## A0A3Q2U4N3 (Porcupine O-acyltransferase) in Gallus gallus

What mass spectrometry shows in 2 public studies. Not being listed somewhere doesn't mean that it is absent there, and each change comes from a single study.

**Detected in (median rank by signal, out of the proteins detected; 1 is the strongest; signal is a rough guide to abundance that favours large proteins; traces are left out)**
* midbrain | rank 2300 of 5800 (1 study)

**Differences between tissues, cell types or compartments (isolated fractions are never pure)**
* Gallus gallus embryo cells; migrasomes (collagen) vs cell body: 3.3x higher (n=3)
* Gallus gallus embryo cells; migrasomes (trypsin) vs cell body: 2.8x higher (n=2)